Ammecr1 (Protein Ammecr1) in Rattus norvegicus

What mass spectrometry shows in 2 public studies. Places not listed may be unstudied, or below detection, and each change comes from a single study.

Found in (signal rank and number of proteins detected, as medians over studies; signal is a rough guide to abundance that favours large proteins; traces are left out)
  INS-1E cells | no. 6900 of 10000 (1 study)

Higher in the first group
  membrane-enriched fraction of rat L6 myoblast cell line differentiated into myotubes; 3 days of differentiation vs undifferentiated myoblasts: 1.4× (n=3)
  membrane-enriched fraction of rat L6 myoblast cell line differentiated into myotubes; 7-day myotubes vs undifferentiated myoblasts: 1.6× (n=3)